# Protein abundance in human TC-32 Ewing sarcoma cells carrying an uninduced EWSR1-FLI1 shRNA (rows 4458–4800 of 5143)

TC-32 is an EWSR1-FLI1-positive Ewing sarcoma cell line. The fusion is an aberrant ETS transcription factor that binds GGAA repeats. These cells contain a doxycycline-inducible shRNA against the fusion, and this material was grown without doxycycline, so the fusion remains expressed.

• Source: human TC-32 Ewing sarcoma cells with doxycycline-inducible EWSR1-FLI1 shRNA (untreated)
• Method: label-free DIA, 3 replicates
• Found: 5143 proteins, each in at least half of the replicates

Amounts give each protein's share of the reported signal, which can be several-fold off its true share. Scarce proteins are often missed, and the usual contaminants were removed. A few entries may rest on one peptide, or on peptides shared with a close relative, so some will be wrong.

4458. NNMT; 4.8 ppm
4459. CHUK; 4.8 ppm
4460. C19orf53; 4.8 ppm
4461. DMAP1; 4.8 ppm
4462. ANO10; 4.8 ppm
4463. LIMS1; 4.8 ppm
4464. WFS1; 4.8 ppm
4465. NFYB; 4.8 ppm
4466. GGA1; 4.8 ppm
4467. PKMYT1; 4.8 ppm
4468. SMARCAD1; 4.8 ppm
4469. ZNF593; 4.8 ppm
4470. FNBP1L; 4.7 ppm
4471. RBFOX2; 4.7 ppm
4472. HOOK1; 4.7 ppm
4473. NOMO1; 4.7 ppm
4474. PAPSS2; 4.7 ppm
4475. CRELD2; 4.7 ppm
4476. GALNS; 4.7 ppm
4477. ZNF106; 4.7 ppm
4478. GMPR; 4.7 ppm
4479. DNAJC5; 4.7 ppm
4480. TAF7; 4.7 ppm
4481. SCRN3; 4.7 ppm
4482. PVR; 4.7 ppm
4483. CD99L2; 4.7 ppm
4484. ZWILCH; 4.6 ppm
4485. PANK2; 4.6 ppm
4486. PCDHA13; 4.6 ppm
4487. COX7C; 4.6 ppm
4488. UBE2D2; 4.6 ppm
4489. ARID4B; 4.6 ppm
4490. THADA; 4.6 ppm
4491. MAST3; 4.6 ppm
4492. MOB3A; 4.6 ppm
4493. RDH13; 4.6 ppm
4494. EPHB2; 4.6 ppm
4495. BET1; 4.6 ppm
4496. LSR; 4.5 ppm
4497. UQCC2; 4.5 ppm
4498. PRAMEF12; 4.5 ppm
4499. GTF2IRD1; 4.5 ppm
4500. ALAD; 4.5 ppm
4501. TMEM161A; 4.5 ppm
4502. LYSMD2; 4.5 ppm
4503. ABL2; 4.5 ppm
4504. RBM45; 4.5 ppm
4505. VAMP7; 4.5 ppm
4506. TUBGCP6; 4.5 ppm
4507. TOM1; 4.4 ppm
4508. MAPK6; 4.4 ppm
4509. DNMT3A; 4.4 ppm
4510. GEMIN8; 4.4 ppm
4511. IQCA1L; 4.4 ppm
4512. PTPN7; 4.4 ppm
4513. BCL2L1; 4.4 ppm
4514. MBLAC2; 4.4 ppm
4515. MT-ND2; 4.4 ppm
4516. VPS37A; 4.4 ppm
4517. VPS26C; 4.4 ppm
4518. RPS6KA1; 4.4 ppm
4519. STAT2; 4.4 ppm
4520. SYF2; 4.4 ppm
4521. MYO1G; 4.4 ppm
4522. PTGR2; 4.4 ppm
4523. ODF2; 4.4 ppm
4524. CASP4; 4.4 ppm
4525. IMP4; 4.4 ppm
4526. CHMP1B; 4.4 ppm
4527. HAUS4; 4.4 ppm
4528. JTB; 4.3 ppm
4529. SLC35F6; 4.3 ppm
4530. TCEAL4; 4.3 ppm
4531. C1QTNF3; 4.3 ppm
4532. PML; 4.3 ppm
4533. GSTA3; 4.3 ppm
4534. AAGAB; 4.3 ppm
4535. MTMR2; 4.3 ppm
4536. SSC5D; 4.3 ppm
4537. FAM107B; 4.3 ppm
4538. COX7B; 4.3 ppm
4539. KIAA1143; 4.3 ppm
4540. PHYKPL; 4.3 ppm
4541. CDC20; 4.3 ppm
4542. ERCC4; 4.3 ppm
4543. CCNA2; 4.3 ppm
4544. NRM; 4.3 ppm
4545. HDAC3; 4.2 ppm
4546. NAA20; 4.2 ppm
4547. FMNL2; 4.2 ppm
4548. QRSL1; 4.2 ppm
4549. IFIT2; 4.2 ppm
4550. CREB1; 4.2 ppm
4551. GALT; 4.2 ppm
4552. SERPINB8; 4.2 ppm
4553. HMG20A; 4.2 ppm
4554. MPC2; 4.2 ppm
4555. PDLIM4; 4.2 ppm
4556. NRAS; 4.2 ppm
4557. ABCC4; 4.2 ppm
4558. NACA4P; 4.2 ppm
4559. HPCAL1; 4.1 ppm
4560. TGS1; 4.1 ppm
4561. GINS3; 4.1 ppm
4562. RBP1; 4.1 ppm
4563. CCDC50; 4.1 ppm
4564. ITGAM; 4.1 ppm
4565. FOXP1; 4.1 ppm
4566. ZNF281; 4.1 ppm
4567. SCD5; 4.1 ppm
4568. R3HDM1; 4.1 ppm
4569. IL1RL1; 4 ppm
4570. POLG2; 4 ppm
4571. CEP41; 4 ppm
4572. MANBA; 4 ppm
4573. TOX4; 4 ppm
4574. WDR13; 4 ppm
4575. TMA7; 4 ppm
4576. WASHC2A; 4 ppm
4577. TEX9; 4 ppm
4578. DPY19L3; 4 ppm
4579. EIF1; 4 ppm
4580. HMGN4; 4 ppm
4581. ARL6IP6; 4 ppm
4582. SLC12A6; 4 ppm
4583. CCN1; 4 ppm
4584. FBXW2; 4 ppm
4585. SSBP3; 4 ppm
4586. ZFPL1; 4 ppm
4587. ZEB2; 3.9 ppm
4588. SYDE1; 3.9 ppm
4589. DENND5A; 3.9 ppm
4590. TSSC4; 3.9 ppm
4591. SLC43A2; 3.9 ppm
4592. PPP2R2D; 3.9 ppm
4593. NEDD4; 3.9 ppm
4594. TIMM13; 3.9 ppm
4595. RANBP6; 3.9 ppm
4596. TMEM168; 3.9 ppm
4597. BRK1; 3.9 ppm
4598. ELF1; 3.9 ppm
4599. FAM111B; 3.9 ppm
4600. SLC35E1; 3.8 ppm
4601. C11orf68; 3.8 ppm
4602. WIPI2; 3.8 ppm
4603. TBC1D17; 3.8 ppm
4604. RAD51; 3.8 ppm
4605. OTULIN; 3.8 ppm
4606. WASHC3; 3.8 ppm
4607. USP28; 3.8 ppm
4608. LARP6; 3.8 ppm
4609. SBNO1; 3.8 ppm
4610. PAX3; 3.8 ppm
4611. NDUFC2; 3.8 ppm
4612. TMEM179B; 3.8 ppm
4613. KIT; 3.8 ppm
4614. TTYH3; 3.7 ppm
4615. F8A1; 3.7 ppm
4616. LRCH1; 3.7 ppm
4617. GTPBP3; 3.7 ppm
4618. EHBP1L1; 3.7 ppm
4619. MGARP; 3.7 ppm
4620. MRPS33; 3.7 ppm
4621. WIZ; 3.7 ppm
4622. NRF1; 3.7 ppm
4623. BCKDK; 3.7 ppm
4624. MRTFB; 3.7 ppm
4625. HACD2; 3.6 ppm
4626. MRGPRF; 3.6 ppm
4627. MRGBP; 3.6 ppm
4628. HIP1; 3.6 ppm
4629. FHL3; 3.6 ppm
4630. CAMK2D; 3.6 ppm
4631. GLMP; 3.6 ppm
4632. ERC2; 3.6 ppm
4633. RNF14; 3.6 ppm
4634. ZNF197; 3.6 ppm
4635. STARD7; 3.6 ppm
4636. NSUN5; 3.6 ppm
4637. DYSF; 3.6 ppm
4638. MED8; 3.6 ppm
4639. POLR2L; 3.6 ppm
4640. AMFR; 3.5 ppm
4641. TJP3; 3.5 ppm
4642. B3GAT3; 3.5 ppm
4643. RBM6; 3.5 ppm
4644. MT-CO3; 3.5 ppm
4645. PSMG3; 3.5 ppm
4646. CD9; 3.5 ppm
4647. KAT2B; 3.5 ppm
4648. GPATCH11; 3.5 ppm
4649. COMMD3; 3.5 ppm
4650. FARS2; 3.5 ppm
4651. ZFHX3; 3.5 ppm
4652. CCDC137; 3.5 ppm
4653. TOR1B; 3.4 ppm
4654. AP1S2; 3.4 ppm
4655. PTCD1; 3.4 ppm
4656. RIPK2; 3.4 ppm
4657. SORBS1; 3.4 ppm
4658. RETREG3; 3.4 ppm
4659. ATP5IF1; 3.4 ppm
4660. ALKBH5; 3.4 ppm
4661. CYSTM1; 3.4 ppm
4662. IFRD2; 3.4 ppm
4663. KLC4; 3.4 ppm
4664. SPTY2D1; 3.4 ppm
4665. RETREG2; 3.4 ppm
4666. AURKB; 3.4 ppm
4667. ARHGEF11; 3.4 ppm
4668. SCML2; 3.3 ppm
4669. GPR180; 3.3 ppm
4670. CHEK1; 3.3 ppm
4671. BAG4; 3.3 ppm
4672. TTF2; 3.3 ppm
4673. THSD4; 3.3 ppm
4674. MDK; 3.3 ppm
4675. RAI1; 3.3 ppm
4676. THOC7; 3.3 ppm
4677. PPP2R5A; 3.3 ppm
4678. BORCS6; 3.3 ppm
4679. PTS; 3.3 ppm
4680. YEATS2; 3.3 ppm
4681. CAAP1; 3.3 ppm
4682. AKT2; 3.3 ppm
4683. FRZB; 3.2 ppm
4684. GSTM1; 3.2 ppm
4685. C5orf22; 3.2 ppm
4686. GNG10; 3.2 ppm
4687. ALG6; 3.2 ppm
4688. CP; 3.2 ppm
4689. MRFAP1; 3.2 ppm
4690. CIAO2A; 3.2 ppm
4691. STK25; 3.2 ppm
4692. DOP1B; 3.2 ppm
4693. ADPRH; 3.2 ppm
4694. HTATIP2; 3.2 ppm
4695. CYBRD1; 3.2 ppm
4696. CDCA8; 3.2 ppm
4697. UQCR11; 3.2 ppm
4698. WARS2; 3.1 ppm
4699. TDP1; 3.1 ppm
4700. PSTPIP1; 3.1 ppm
4701. PLTP; 3.1 ppm
4702. MTFR1L; 3.1 ppm
4703. DOLPP1; 3.1 ppm
4704. HIRIP3; 3.1 ppm
4705. ATP5MJ; 3.1 ppm
4706. PKP2; 3.1 ppm
4707. ARHGEF15; 3.1 ppm
4708. ITM2B; 3.1 ppm
4709. UTP23; 3 ppm
4710. FAM8A1; 3 ppm
4711. RABGEF1; 3 ppm
4712. FLVCR1; 3 ppm
4713. TNIK; 3 ppm
4714. YIPF3; 3 ppm
4715. RNASET2; 3 ppm
4716. GNG12; 3 ppm
4717. SSBP4; 3 ppm
4718. EVPL; 3 ppm
4719. CNPY4; 3 ppm
4720. MTA3; 3 ppm
4721. MKRN2; 2.9 ppm
4722. PHF3; 2.9 ppm
4723. ACOT1; 2.9 ppm
4724. ORMDL1; 2.9 ppm
4725. BTK; 2.9 ppm
4726. MED12; 2.9 ppm
4727. DCDC2; 2.9 ppm
4728. VTI1A; 2.9 ppm
4729. TDP2; 2.9 ppm
4730. FIBP; 2.9 ppm
4731. EHD3; 2.9 ppm
4732. SETD1A; 2.9 ppm
4733. RNASEH2C; 2.9 ppm
4734. ARK2N; 2.9 ppm
4735. PLSCR1; 2.9 ppm
4736. YIPF5; 2.8 ppm
4737. CNRIP1; 2.8 ppm
4738. TCP11L1; 2.8 ppm
4739. RBPJ; 2.8 ppm
4740. DBI; 2.8 ppm
4741. VPS41; 2.8 ppm
4742. LGMN; 2.8 ppm
4743. DNASE1L1; 2.8 ppm
4744. MBD2; 2.8 ppm
4745. SNUPN; 2.8 ppm
4746. DGKB; 2.8 ppm
4747. NAT14; 2.8 ppm
4748. HSP90AA5P; 2.8 ppm
4749. UXS1; 2.8 ppm
4750. FHL5; 2.7 ppm
4751. RILPL1; 2.7 ppm
4752. PPTC7; 2.7 ppm
4753. CDCA2; 2.7 ppm
4754. MAOA; 2.7 ppm
4755. SBF2; 2.7 ppm
4756. SLBP; 2.6 ppm
4757. CAMK1; 2.6 ppm
4758. DGCR8; 2.6 ppm
4759. TATDN3; 2.6 ppm
4760. C1orf198; 2.6 ppm
4761. OARD1; 2.6 ppm
4762. BRD8; 2.6 ppm
4763. SNF8; 2.6 ppm
4764. TRAF2; 2.6 ppm
4765. ALOX5; 2.6 ppm
4766. WWC1; 2.6 ppm
4767. C12orf57; 2.6 ppm
4768. PRMT7; 2.6 ppm
4769. SLC4A1; 2.6 ppm
4770. GOLGA7; 2.6 ppm
4771. DEF6; 2.6 ppm
4772. ABRACL; 2.5 ppm
4773. CXXC1; 2.5 ppm
4774. GALNT3; 2.5 ppm
4775. PTEN; 2.5 ppm
4776. SHANK2; 2.5 ppm
4777. ZMYM4; 2.5 ppm
4778. CIZ1; 2.5 ppm
4779. CXCR4; 2.5 ppm
4780. BCAP29; 2.5 ppm
4781. SAMD11; 2.5 ppm
4782. FBLN1; 2.5 ppm
4783. CHEK2; 2.5 ppm
4784. PEX16; 2.5 ppm
4785. RXRA; 2.5 ppm
4786. RRAGA; 2.5 ppm
4787. SHCBP1; 2.5 ppm
4788. MGP; 2.5 ppm
4789. INTS12; 2.5 ppm
4790. TARBP2; 2.5 ppm
4791. WRN; 2.5 ppm
4792. ZNF579; 2.4 ppm
4793. TMEM50A; 2.4 ppm
4794. KDELR2; 2.4 ppm
4795. NUDT15; 2.4 ppm
4796. EPN2; 2.4 ppm
4797. CSPG4; 2.4 ppm
4798. PPP1R2; 2.4 ppm
4799. CAMK4; 2.4 ppm
4800. MLST8; 2.4 ppm